**Zea mays LOC606444, 4-hydroxyphenylpyruvate dioxygenase**

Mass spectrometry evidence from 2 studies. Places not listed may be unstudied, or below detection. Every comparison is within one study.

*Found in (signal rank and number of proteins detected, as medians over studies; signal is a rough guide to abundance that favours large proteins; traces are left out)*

• leaf — no. 1200 of 1700 (1 study)

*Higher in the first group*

• PEG osmotic stress vs control in tolerant line, in leaves of popcorn maize seedlings of the osmotic-tolerant inbred line 1824-2: 2.5x (n=3)
• PEG osmotic stress vs control in sensitive line, in leaves of popcorn maize seedlings of the osmotic-sensitive inbred line 1877-3: 4.7x (n=3)